**LPS 21:0**

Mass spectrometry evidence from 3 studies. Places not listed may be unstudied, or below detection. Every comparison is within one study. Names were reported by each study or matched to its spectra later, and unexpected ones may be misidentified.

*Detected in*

- cultured cells (Cryptococcus neoformans) [1 study]
- epididymal adipose tissue (Mus musculus) [1 study]
- cerebral cortex (Mus musculus) [1 study]
- skeletal muscle (Mus musculus) [1 study]